VHA-a2, V-type proton ATPase subunit a2 in Arabidopsis thaliana

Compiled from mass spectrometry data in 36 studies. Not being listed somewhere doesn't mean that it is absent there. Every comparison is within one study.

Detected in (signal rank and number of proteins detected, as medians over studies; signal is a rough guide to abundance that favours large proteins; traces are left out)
  leaf trichomes	rank 280 of 940 (1 study)
  seedling (Arabidopsis thaliana with Actinacidiphila cocklensis)	rank 870 of 2400 (1 study)
  cultured cells	rank 1200 of 4700 (2 studies, 780 to 1700)
  cell suspension culture	rank 1300 of 4800 (1 study)
  root	rank 1500 of 5700 (6 studies, 480 to 2200)
  seedling (Arabidopsis thaliana with Actinacidiphila bryophytorum)	rank 970 of 2400 (1 study)
  rosette	rank 1500 of 4600 (2 studies, 1400 to 1600)
  shoot	rank 1700 of 5200 (4 studies, 740 to 2600)
  seedling	rank 1600 of 4300 (9 studies, middle half 990 to 2000)
  leaf epidermis (Arabidopsis thaliana with Fusarium graminearum)	rank 1600 of 3600 (1 study)
  seed	rank 2500 of 7800 (1 study)
  leaf	rank 2100 of 3700 (3 studies, 1900 to 2200)
  leaf epidermis	rank 2300 of 3700 (1 study)
  whole plant	rank 2900 of 5600 (4 studies, 2300 to 4600)

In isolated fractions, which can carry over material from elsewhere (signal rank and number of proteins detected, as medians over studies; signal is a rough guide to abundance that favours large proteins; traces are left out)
  root, plasma membrane	rank 260 of 4800 (1 study)
  leaf, membranes	rank 450 of 2000 (2 studies, 370 to 530)
  inflorescence, nuclei-enriched extract	rank 620 of 3200 (1 study)
  cultured cells, clathrin-coated vesicles	rank 940 of 3400 (1 study)
  seed, polysomes	rank 1400 of 5300 (1 study)

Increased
  seeds of Arabidopsis thaliana accession Cvi-0 | imbibed (48 h) vs after-ripened seeds, monosomal fraction | 5.4x (n=3)
  seeds of Arabidopsis thaliana accession Cvi-0 vs seeds of Arabidopsis thaliana accession Col-0 | Cvi-0 vs Col-0, imbibed seeds, monosomal fraction | 2.9x (n=3)
  seedlings of Arabidopsis thaliana Col-0 | 150 mM NaCl for 2 days vs untreated, in Col-0 | 2.2x (n=3)

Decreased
  Arabidopsis thaliana plants | nitrogen starvation vs control with nitrogen, in atg7 knockout | 2x (n=4)

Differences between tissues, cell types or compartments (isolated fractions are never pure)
  Arabidopsis thaliana | purified trichomes vs trichome-depleted leaf | 8.2x higher (n=4)

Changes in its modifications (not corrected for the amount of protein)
  K127 ubiquitination (K-ε-GG) (Q9SJT7): 10-day-old Arabidopsis thaliana seedlings | dexamethasone (10 µM, 6 h, VND7 induction) vs mock, in VND7-VP16-GR line | 1.7x higher (n=4)
  K277 ubiquitination (K-ε-GG) (Q9SJT7): 10-day-old Arabidopsis thaliana seedlings | dexamethasone (10 µM, 6 h, VND7 induction) vs mock, in VND7-VP16-GR line | 1.7x higher (n=4)